# Staphylococcus aureus Leucine--tRNA ligase (leuS) [Q2FXH2]

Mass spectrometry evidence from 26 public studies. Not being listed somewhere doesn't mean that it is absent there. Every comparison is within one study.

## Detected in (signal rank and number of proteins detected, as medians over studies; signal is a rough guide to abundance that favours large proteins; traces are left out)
  cultured cells | #260 of 1300 (22 studies, middle half 210 to 370)

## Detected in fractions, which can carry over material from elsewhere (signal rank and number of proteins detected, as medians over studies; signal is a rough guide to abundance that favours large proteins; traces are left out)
  cultured cells, insoluble fraction | #79 of 600 (1 study)
  cultured cells, culture medium | #180 of 800 (3 studies, 86 to 360)
  cultured cells, cytoplasm | #190 of 730 (1 study)

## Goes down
  crizotinib (0.5x MIC, 1 h) vs untreated, in S. aureus Newman cultured in TSB: 1.6× (n=3)
  crizotinib (0.5x MIC, 2 h) vs untreated, in S. aureus Newman cultured in TSB: 1.5× (n=3)
  growth in milk vs growth on BHI, in Staphylococcus aureus JE2 (MRSA) cultures grown on agar: 9.3× (n=5)
  growth in milk vs growth on bovine serum, in Staphylococcus aureus JE2 (MRSA) cultures grown on agar: 8× (n=5)
  TiO2 nanotube surface vs plain 3D-printed titanium surface, in Staphylococcus aureus NCTC 8325 bacteria adhered to 3D-printed Ti-6Al-4V ELI surfaces for 8 h: 1.7× (n=3)

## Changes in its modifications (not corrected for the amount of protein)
  S232 phosphorylation (Q2FXH2): stp deletion vs wild type, in Staphylococcus aureus cultures exposed to acidic DMEM: 1.8× lower (n=4)
  S581 phosphorylation (Q2FXH2): stp deletion vs wild type, in Staphylococcus aureus cultures exposed to acidic DMEM: 1.8× lower (n=4)
  T246 and/or T247 phosphorylation (Q2FXH2): stp deletion vs wild type, in Staphylococcus aureus cultures exposed to acidic DMEM: 1.8× lower (n=4)